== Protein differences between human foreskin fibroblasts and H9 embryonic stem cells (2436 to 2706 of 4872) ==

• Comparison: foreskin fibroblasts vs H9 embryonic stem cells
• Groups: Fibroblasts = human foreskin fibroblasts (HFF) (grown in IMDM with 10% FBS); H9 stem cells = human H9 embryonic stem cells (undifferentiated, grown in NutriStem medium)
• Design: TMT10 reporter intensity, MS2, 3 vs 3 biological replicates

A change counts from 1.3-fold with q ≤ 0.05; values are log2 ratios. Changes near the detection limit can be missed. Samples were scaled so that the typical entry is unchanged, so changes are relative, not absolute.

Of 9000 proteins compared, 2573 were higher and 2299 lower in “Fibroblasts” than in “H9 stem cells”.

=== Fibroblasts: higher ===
{"gene": "EPDR1", "log2 ratio": "+0.9", "q": "5e-06"}
{"gene": "DBNL", "log2 ratio": "+0.9", "q": "2e-08"}
{"gene": "ZDHHC5", "log2 ratio": "+0.9", "q": "1e-07"}
{"gene": "TANGO2", "log2 ratio": "+0.9", "q": "7e-06"}
{"gene": "NFKB2", "log2 ratio": "+0.9", "q": 0.002}
{"gene": "MEIS1", "log2 ratio": "+0.9", "q": 0.02}
{"gene": "DLC1", "log2 ratio": "+0.9", "q": 0.001}
{"gene": "AAMDC", "log2 ratio": "+0.9", "q": "2e-08"}
{"gene": "BCAR1", "log2 ratio": "+0.9", "q": "3e-08"}
{"gene": "UFL1", "log2 ratio": "+0.9", "q": "3e-08"}
{"gene": "PLCD3", "log2 ratio": "+0.9", "q": "3e-07"}
{"gene": "RIOK1", "log2 ratio": "+0.9", "q": "1e-07"}
{"gene": "GSDME", "log2 ratio": "+0.9", "q": "3e-08"}
{"gene": "VAMP2", "log2 ratio": "+0.9", "q": "3e-06"}
{"gene": "DAP", "log2 ratio": "+0.9", "q": "4e-07"}
{"gene": "NIT2", "log2 ratio": "+0.9", "q": "3e-08"}
{"gene": "NR3C1", "log2 ratio": "+0.9", "q": "8e-08"}
{"gene": "EPB41L1", "log2 ratio": "+0.9", "q": "6e-08"}
{"gene": "SH3BP4", "log2 ratio": "+0.9", "q": "3e-08"}
{"gene": "TBC1D22A", "log2 ratio": "+0.9", "q": "2e-06"}
{"gene": "HEBP2", "log2 ratio": "+0.9", "q": "4e-08"}
{"gene": "PTEN", "log2 ratio": "+0.9", "q": "1e-07"}
{"gene": "NMT2", "log2 ratio": "+0.9", "q": "5e-07"}
{"gene": "RABEP2", "log2 ratio": "+0.9", "q": "3e-08"}
{"gene": "UBXN6", "log2 ratio": "+0.9", "q": "3e-08"}
{"gene": "CPM", "log2 ratio": "+0.9", "q": "6e-06"}
{"gene": "SCARB1", "log2 ratio": "+0.9", "q": 0.001}
{"gene": "LBH", "log2 ratio": "+0.9", "q": "8e-05"}
{"gene": "TCP11L1", "log2 ratio": "+0.9", "q": "3e-08"}
{"gene": "P3H1", "log2 ratio": "+0.9", "q": "3e-08"}
{"gene": "STX7", "log2 ratio": "+0.9", "q": "3e-06"}
{"gene": "PCDHGA12", "log2 ratio": "+0.9", "q": "6e-06"}
{"gene": "RRAGC", "log2 ratio": "+0.9", "q": "3e-08"}
{"gene": "FKBP15", "log2 ratio": "+0.9", "q": "3e-08"}
{"gene": "TRPM4", "log2 ratio": "+0.9", "q": "3e-06"}
{"gene": "MAP7D1", "log2 ratio": "+0.9", "q": "3e-08"}
{"gene": "ZNF185", "log2 ratio": "+0.9", "q": "3e-08"}
{"gene": "WDR13", "log2 ratio": "+0.9", "q": "5e-07"}
{"gene": "TSHZ3", "log2 ratio": "+0.9", "q": 0.001}
{"gene": "KIF13A", "log2 ratio": "+0.9", "q": "3e-08"}
{"gene": "THTPA", "log2 ratio": "+0.9", "q": "1e-05"}
{"gene": "DPP9", "log2 ratio": "+0.9", "q": "3e-08"}
{"gene": "PNPLA4", "log2 ratio": "+0.9", "q": "3e-05"}
{"gene": "TAOK1", "log2 ratio": "+0.9", "q": "3e-08"}
{"gene": "SEC23A", "log2 ratio": "+0.9", "q": "2e-08"}
{"gene": "NECAP1", "log2 ratio": "+0.9", "q": "1e-06"}
{"gene": "PTRH1", "log2 ratio": "+0.9", "q": "2e-06"}
{"gene": "ABR", "log2 ratio": "+0.9", "q": "3e-08"}
{"gene": "ESYT2", "log2 ratio": "+0.9", "q": "3e-08"}
{"gene": "USP4", "log2 ratio": "+0.9", "q": "3e-08"}
{"gene": "PLXNA3", "log2 ratio": "+0.9", "q": "3e-07"}
{"gene": "ESYT1", "log2 ratio": "+0.9", "q": "1e-07"}
{"gene": "ANKRD16", "log2 ratio": "+0.9", "q": 0.0002}
{"gene": "FAM91A1", "log2 ratio": "+0.9", "q": "6e-08"}
{"gene": "FLNA", "log2 ratio": "+0.9", "q": "3e-08"}
{"gene": "RABGGTA", "log2 ratio": "+0.9", "q": "3e-08"}
{"gene": "EIPR1", "log2 ratio": "+0.9", "q": "5e-07"}
{"gene": "OSTF1", "log2 ratio": "+0.9", "q": "4e-06"}
{"gene": "GDPGP1", "log2 ratio": "+0.9", "q": 0.0003}
{"gene": "RRAGA/RRAGB", "log2 ratio": "+0.8", "q": "2e-07"}
{"gene": "PPFIA4", "log2 ratio": "+0.8", "q": "1e-05"}
{"gene": "AGTRAP", "log2 ratio": "+0.8", "q": "7e-07"}
{"gene": "SRPX", "log2 ratio": "+0.8", "q": 0.004}
{"gene": "TOR1A", "log2 ratio": "+0.8", "q": "5e-08"}
{"gene": "MAPK3", "log2 ratio": "+0.8", "q": "3e-08"}
{"gene": "PARVB", "log2 ratio": "+0.8", "q": "4e-08"}
{"gene": "FNDC3A", "log2 ratio": "+0.8", "q": "6e-08"}
{"gene": "PIK3R1", "log2 ratio": "+0.8", "q": "8e-08"}
{"gene": "PXYLP1", "log2 ratio": "+0.8", "q": "1e-07"}
{"gene": "CDC42", "log2 ratio": "+0.8", "q": "1e-07"}
{"gene": "ZNF503", "log2 ratio": "+0.8", "q": "2e-06"}
{"gene": "FAM114A2", "log2 ratio": "+0.8", "q": "3e-08"}
{"gene": "DIPK1A", "log2 ratio": "+0.8", "q": "1e-05"}
{"gene": "FCHSD2", "log2 ratio": "+0.8", "q": "2e-07"}
{"gene": "MYO9B", "log2 ratio": "+0.8", "q": "3e-08"}
{"gene": "VPS16", "log2 ratio": "+0.8", "q": "3e-08"}
{"gene": "CD9", "log2 ratio": "+0.8", "q": "2e-07"}
{"gene": "TMEM109", "log2 ratio": "+0.8", "q": "4e-08"}
{"gene": "RNASE4", "log2 ratio": "+0.8", "q": "6e-06"}
{"gene": "DCBLD2", "log2 ratio": "+0.8", "q": "1e-06"}
{"gene": "RABGAP1L", "log2 ratio": "+0.8", "q": "8e-08"}
{"gene": "IKBKG", "log2 ratio": "+0.8", "q": "3e-08"}
{"gene": "TFEB", "log2 ratio": "+0.8", "q": "8e-06"}
{"gene": "PLSCR3", "log2 ratio": "+0.8", "q": "6e-08"}
{"gene": "PPIP5K1", "log2 ratio": "+0.8", "q": 0.0001}
{"gene": "MINDY3", "log2 ratio": "+0.8", "q": "1e-07"}
{"gene": "SLC35E1", "log2 ratio": "+0.8", "q": 0.0005}
{"gene": "METTL9", "log2 ratio": "+0.8", "q": "1e-07"}
{"gene": "ABCD1", "log2 ratio": "+0.8", "q": "7e-07"}
{"gene": "NPTN", "log2 ratio": "+0.8", "q": "3e-08"}
{"gene": "KIF1C", "log2 ratio": "+0.8", "q": "5e-08"}
{"gene": "BRCA2", "log2 ratio": "+0.8", "q": "6e-08"}
{"gene": "COMMD2", "log2 ratio": "+0.8", "q": "3e-08"}
{"gene": "DHRS4", "log2 ratio": "+0.8", "q": "4e-08"}
{"gene": "NKIRAS1", "log2 ratio": "+0.8", "q": "1e-05"}
{"gene": "ITGAV", "log2 ratio": "+0.8", "q": "4e-08"}
{"gene": "SFT2D2", "log2 ratio": "+0.8", "q": "8e-06"}
{"gene": "APOOL", "log2 ratio": "+0.8", "q": 0.0001}
{"gene": "FOXJ2", "log2 ratio": "+0.8", "q": "7e-06"}
{"gene": "OSMR", "log2 ratio": "+0.8", "q": "8e-06"}
{"gene": "PTK2B", "log2 ratio": "+0.8", "q": 0.0002}
{"gene": "ARF6", "log2 ratio": "+0.8", "q": "5e-07"}
{"gene": "IFT20", "log2 ratio": "+0.8", "q": "3e-05"}
{"gene": "COLGALT1", "log2 ratio": "+0.8", "q": "3e-08"}
{"gene": "IFFO2", "log2 ratio": "+0.8", "q": 0.0001}
{"gene": "MYO10", "log2 ratio": "+0.8", "q": "4e-08"}
{"gene": "ANO10", "log2 ratio": "+0.8", "q": "4e-08"}
{"gene": "MAP3K2", "log2 ratio": "+0.8", "q": "1e-07"}
{"gene": "C12orf57", "log2 ratio": "+0.8", "q": 0.0001}
{"gene": "PEX11B", "log2 ratio": "+0.8", "q": "2e-07"}
{"gene": "CDK5RAP3", "log2 ratio": "+0.8", "q": "3e-08"}
{"gene": "BMP2K", "log2 ratio": "+0.8", "q": "7e-07"}
{"gene": "TMEM47", "log2 ratio": "+0.8", "q": "1e-06"}
{"gene": "RMDN1", "log2 ratio": "+0.8", "q": "7e-08"}
{"gene": "ABHD2", "log2 ratio": "+0.8", "q": "4e-06"}
{"gene": "TBC1D9B", "log2 ratio": "+0.8", "q": "2e-07"}
{"gene": "PPP3CC", "log2 ratio": "+0.8", "q": "2e-05"}
{"gene": "CMTR2", "log2 ratio": "+0.8", "q": "1e-05"}
{"gene": "TNK2", "log2 ratio": "+0.8", "q": "6e-06"}
{"gene": "STK25", "log2 ratio": "+0.8", "q": "2e-06"}
{"gene": "RELL1", "log2 ratio": "+0.8", "q": "2e-06"}
{"gene": "ATP6V1E1", "log2 ratio": "+0.8", "q": "3e-08"}
{"gene": "GYS1", "log2 ratio": "+0.8", "q": "4e-08"}
{"gene": "PAG1", "log2 ratio": "+0.8", "q": "3e-06"}
{"gene": "HMOX1", "log2 ratio": "+0.8", "q": 0.0002}
{"gene": "RIC8A", "log2 ratio": "+0.8", "q": "6e-08"}
{"gene": "ARHGEF6", "log2 ratio": "+0.8", "q": "1e-05"}
{"gene": "SNX8", "log2 ratio": "+0.8", "q": "1e-07"}
{"gene": "ZBTB8OS", "log2 ratio": "+0.8", "q": "1e-06"}
{"gene": "FAHD1", "log2 ratio": "+0.8", "q": "6e-08"}
{"gene": "YOD1", "log2 ratio": "+0.8", "q": "3e-07"}
{"gene": "RIPK2", "log2 ratio": "+0.8", "q": "4e-08"}
{"gene": "SPATA18", "log2 ratio": "+0.8", "q": 0.0002}
{"gene": "KDSR", "log2 ratio": "+0.8", "q": "6e-08"}
{"gene": "CDH4", "log2 ratio": "+0.8", "q": "1e-05"}

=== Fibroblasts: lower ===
{"gene name": "SLC4A2", "log2 ratio": -0.6, "q": "2e-06"}
{"gene name": "KLHL25", "log2 ratio": -0.6, "q": "5e-06"}
{"gene name": "BMS1", "log2 ratio": -0.6, "q": "3e-07"}
{"gene name": "TMX1", "log2 ratio": -0.6, "q": "1e-06"}
{"gene name": "FGD6", "log2 ratio": -0.6, "q": "3e-06"}
{"gene name": "CHML", "log2 ratio": -0.6, "q": "2e-07"}
{"gene name": "RAVER2", "log2 ratio": -0.6, "q": "3e-07"}
{"gene name": "XRN2", "log2 ratio": -0.6, "q": "3e-07"}
{"gene name": "RPS6KA1", "log2 ratio": -0.6, "q": "3e-07"}
{"gene name": "TIMM8A", "log2 ratio": -0.6, "q": "2e-05"}
{"gene name": "TLE3", "log2 ratio": -0.6, "q": "5e-06"}
{"gene name": "L3MBTL3", "log2 ratio": -0.6, "q": "9e-06"}
{"gene name": "SAP18", "log2 ratio": -0.6, "q": "3e-07"}
{"gene name": "TTI2", "log2 ratio": -0.6, "q": "5e-07"}
{"gene name": "MALSU1", "log2 ratio": -0.6, "q": "1e-06"}
{"gene name": "EARS2", "log2 ratio": -0.6, "q": "4e-07"}
{"gene name": "RSF1", "log2 ratio": -0.6, "q": "3e-07"}
{"gene name": "WDR12", "log2 ratio": -0.6, "q": "2e-07"}
{"gene name": "FOXRED1", "log2 ratio": -0.6, "q": "4e-07"}
{"gene name": "FASTKD2", "log2 ratio": -0.6, "q": "3e-07"}
{"gene name": "IDI1", "log2 ratio": -0.6, "q": "3e-07"}
{"gene name": "CTDSPL2", "log2 ratio": -0.6, "q": "5e-07"}
{"gene name": "STK38L", "log2 ratio": -0.6, "q": "1e-06"}
{"gene name": "ARGLU1", "log2 ratio": -0.6, "q": "1e-06"}
{"gene name": "UBXN7", "log2 ratio": -0.6, "q": "2e-06"}
{"gene name": "ABRAXAS1", "log2 ratio": -0.6, "q": "9e-07"}
{"gene name": "GEMIN7", "log2 ratio": -0.6, "q": "1e-05"}
{"gene name": "BACC1", "log2 ratio": -0.6, "q": "2e-06"}
{"gene name": "AGRN", "log2 ratio": -0.6, "q": "2e-07"}
{"gene name": "C1orf122", "log2 ratio": -0.6, "q": "7e-07"}
{"gene name": "CCDC117", "log2 ratio": -0.6, "q": 0.0002}
{"gene name": "KDM4A", "log2 ratio": -0.6, "q": "1e-06"}
{"gene name": "IDO1", "log2 ratio": -0.6, "q": "2e-06"}
{"gene name": "SNRPG/SNRPGP15", "log2 ratio": -0.6, "q": "3e-06"}
{"gene name": "PLD3", "log2 ratio": -0.6, "q": "3e-07"}
{"gene name": "DNM3", "log2 ratio": -0.6, "q": 0.0002}
{"gene name": "ELP2", "log2 ratio": -0.6, "q": "3e-07"}
{"gene name": "LCMT1", "log2 ratio": -0.6, "q": "3e-07"}
{"gene name": "ZCRB1", "log2 ratio": -0.6, "q": "6e-06"}
{"gene name": "DDX39A", "log2 ratio": -0.6, "q": "3e-07"}
{"gene name": "EDRF1", "log2 ratio": -0.6, "q": "3e-07"}
{"gene name": "RSRC2", "log2 ratio": -0.6, "q": "2e-06"}
{"gene name": "DCX", "log2 ratio": -0.6, "q": "2e-06"}
{"gene name": "PFAS", "log2 ratio": -0.6, "q": "2e-07"}
{"gene name": "NR6A1", "log2 ratio": -0.6, "q": "2e-06"}
{"gene name": "ISYNA1", "log2 ratio": -0.6, "q": "3e-07"}
{"gene name": "ZNF143", "log2 ratio": -0.6, "q": "2e-06"}
{"gene name": "SS18", "log2 ratio": -0.6, "q": "3e-06"}
{"gene name": "BCAT1", "log2 ratio": -0.6, "q": "3e-07"}
{"gene name": "SLC7A11", "log2 ratio": -0.6, "q": "2e-06"}
{"gene name": "NGFR", "log2 ratio": -0.6, "q": "4e-06"}
{"gene name": "TWNK", "log2 ratio": -0.6, "q": "5e-06"}
{"gene name": "NUP93", "log2 ratio": -0.6, "q": "4e-07"}
{"gene name": "RNF220", "log2 ratio": -0.6, "q": "3e-06"}
{"gene name": "DDX20", "log2 ratio": -0.6, "q": "3e-07"}
{"gene name": "GPRC5C", "log2 ratio": -0.6, "q": 0.0002}
{"gene name": "DNAJA1", "log2 ratio": -0.6, "q": "2e-06"}
{"gene name": "FGFR4", "log2 ratio": -0.6, "q": 0.0006}
{"gene name": "UMPS", "log2 ratio": -0.6, "q": "3e-07"}
{"gene name": "NAT10", "log2 ratio": -0.6, "q": "3e-07"}
{"gene name": "CACYBP", "log2 ratio": -0.6, "q": "5e-06"}
{"gene name": "PATZ1", "log2 ratio": -0.6, "q": "6e-05"}
{"gene name": "NIP7", "log2 ratio": -0.6, "q": "3e-07"}
{"gene name": "MYH10", "log2 ratio": -0.6, "q": "3e-07"}
{"gene name": "FAM83D", "log2 ratio": -0.6, "q": "7e-07"}
{"gene name": "METTL3", "log2 ratio": -0.6, "q": "3e-07"}
{"gene name": "MRPL17", "log2 ratio": -0.6, "q": "3e-07"}
{"gene name": "TOE1", "log2 ratio": -0.6, "q": 0.0006}
{"gene name": "RBMX2", "log2 ratio": -0.6, "q": "1e-06"}
{"gene name": "GLRX5", "log2 ratio": -0.6, "q": "3e-06"}
{"gene name": "NPAT", "log2 ratio": -0.6, "q": "2e-05"}
{"gene name": "KHDC4", "log2 ratio": -0.6, "q": "9e-07"}
{"gene name": "ZNF552", "log2 ratio": -0.6, "q": "6e-05"}
{"gene name": "AGO4", "log2 ratio": -0.6, "q": 0.0002}
{"gene name": "ABCF1", "log2 ratio": -0.6, "q": "5e-07"}
{"gene name": "CDK13", "log2 ratio": -0.6, "q": "3e-07"}
{"gene name": "MED11", "log2 ratio": -0.6, "q": "4e-05"}
{"gene name": "GJA1", "log2 ratio": -0.6, "q": "3e-07"}
{"gene name": "PIH1D1", "log2 ratio": -0.6, "q": "4e-07"}
{"gene name": "LBR", "log2 ratio": -0.6, "q": "4e-07"}
{"gene name": "DNAJC7", "log2 ratio": -0.6, "q": "4e-07"}
{"gene name": "TOP1", "log2 ratio": -0.6, "q": "4e-07"}
{"gene name": "TRIM36", "log2 ratio": -0.6, "q": "6e-05"}
{"gene name": "MRPS15", "log2 ratio": -0.6, "q": "2e-06"}
{"gene name": "CCNL2", "log2 ratio": -0.6, "q": "5e-06"}
{"gene name": "SENP3", "log2 ratio": -0.6, "q": "3e-07"}
{"gene name": "ZBTB24", "log2 ratio": -0.6, "q": "1e-06"}
{"gene name": "FKTN", "log2 ratio": -0.6, "q": 0.0003}
{"gene name": "LPCAT1", "log2 ratio": -0.6, "q": "1e-06"}
{"gene name": "EXOSC3", "log2 ratio": -0.6, "q": "4e-07"}
{"gene name": "SNRNP70", "log2 ratio": -0.6, "q": "4e-07"}
{"gene name": "CCNC", "log2 ratio": -0.6, "q": 0.0003}
{"gene name": "OLFM2", "log2 ratio": -0.6, "q": "7e-06"}
{"gene name": "CCDC177", "log2 ratio": -0.6, "q": 0.0002}
{"gene name": "RAD18", "log2 ratio": -0.6, "q": "4e-07"}
{"gene name": "MAIP1", "log2 ratio": -0.6, "q": "3e-06"}
{"gene name": "SMPD4", "log2 ratio": -0.6, "q": "7e-07"}
{"gene name": "HDGFL3", "log2 ratio": -0.6, "q": "9e-06"}
{"gene name": "TMPO", "log2 ratio": -0.6, "q": "3e-07"}
{"gene name": "SLC19A2", "log2 ratio": -0.6, "q": 0.002}
{"gene name": "MRPS33", "log2 ratio": -0.6, "q": "4e-07"}
{"gene name": "DNAJC2", "log2 ratio": -0.6, "q": "4e-07"}
{"gene name": "RFX7", "log2 ratio": -0.6, "q": "1e-05"}
{"gene name": "NAV2", "log2 ratio": -0.6, "q": "4e-07"}
{"gene name": "NAPRT", "log2 ratio": -0.6, "q": "3e-07"}
{"gene name": "EP300", "log2 ratio": -0.6, "q": "6e-07"}
{"gene name": "SUGP1", "log2 ratio": -0.6, "q": "4e-07"}
{"gene name": "GTF3C4", "log2 ratio": -0.6, "q": "4e-07"}
{"gene name": "PLEKHA1", "log2 ratio": -0.6, "q": "2e-06"}
{"gene name": "QTRT1", "log2 ratio": -0.6, "q": "3e-05"}
{"gene name": "RPS25", "log2 ratio": -0.6, "q": "1e-06"}
{"gene name": "NUP35", "log2 ratio": -0.6, "q": "3e-07"}
{"gene name": "MAK16", "log2 ratio": -0.6, "q": "4e-07"}
{"gene name": "RAB11FIP1", "log2 ratio": -0.6, "q": "4e-07"}
{"gene name": "NCBP2", "log2 ratio": -0.6, "q": "4e-07"}
{"gene name": "NIF3L1", "log2 ratio": -0.6, "q": "4e-07"}
{"gene name": "XRCC5", "log2 ratio": -0.6, "q": "4e-07"}
{"gene name": "CTNNBL1", "log2 ratio": -0.6, "q": "4e-07"}
{"gene name": "KDF1", "log2 ratio": -0.6, "q": 0.0003}
{"gene name": "SETDB1", "log2 ratio": -0.6, "q": "4e-07"}
{"gene name": "NDC80", "log2 ratio": -0.6, "q": "4e-07"}
{"gene name": "RBM39", "log2 ratio": -0.6, "q": "4e-07"}
{"gene name": "RPS26/RPS26P11", "log2 ratio": -0.6, "q": "4e-07"}
{"gene name": "UIMC1", "log2 ratio": -0.6, "q": "4e-07"}
{"gene name": "DDI2", "log2 ratio": -0.6, "q": "4e-07"}
{"gene name": "CAPN6", "log2 ratio": -0.6, "q": 0.0003}
{"gene name": "UBE2O", "log2 ratio": -0.6, "q": "4e-07"}
{"gene name": "KDM3B", "log2 ratio": -0.6, "q": "4e-07"}
{"gene name": "NCAPG", "log2 ratio": -0.6, "q": "4e-07"}
{"gene name": "UTP15", "log2 ratio": -0.6, "q": "1e-05"}
{"gene name": "CPSF7", "log2 ratio": -0.6, "q": "4e-07"}
{"gene name": "LAS1L", "log2 ratio": -0.6, "q": "4e-07"}
{"gene name": "IQCB1", "log2 ratio": -0.6, "q": "2e-06"}
{"gene name": "NUP205", "log2 ratio": -0.6, "q": "4e-07"}
{"gene name": "RAB20", "log2 ratio": -0.6, "q": 0.0005}
{"gene name": "JMJD1C", "log2 ratio": -0.6, "q": "4e-07"}